# Akkermansia muciniphila purH (Bifunctional purine biosynthesis protein PurH)

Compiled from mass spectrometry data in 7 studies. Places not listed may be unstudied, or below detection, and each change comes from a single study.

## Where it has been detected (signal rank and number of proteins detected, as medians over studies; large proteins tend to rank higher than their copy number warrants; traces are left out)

- cultured cells — #68 of 1300 (5 studies, 46 to 140)
- feces (Mus musculus with Bacteroides caecimuris with Akkermansia muciniphila) — #830 of 3900 (1 study)

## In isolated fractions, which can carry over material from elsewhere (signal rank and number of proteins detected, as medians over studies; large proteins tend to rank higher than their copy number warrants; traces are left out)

- cultured cells, EV-free supernatant — #39 of 1000 (1 study)
- cultured cells, extracellular vesicles — #280 of 1200 (1 study)

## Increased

- added Akkermansia muciniphila vs Bacteroides caecimuris alone, in control mice — feces of gnotobiotic mice colonized with Bacteroides caecimuris — quantified only in wild type, +Akkermansia (n=6)
- added Akkermansia muciniphila vs Bacteroides caecimuris alone, in Hsp60-deleted mice — feces of gnotobiotic mice colonized with Bacteroides caecimuris — quantified only in Hsp60 deletion, +Akkermansia (n=6)

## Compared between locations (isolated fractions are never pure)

- extracellular vesicles vs EV-free supernatant — secreted fractions of Akkermansia muciniphila culture medium — 9× lower (n=3)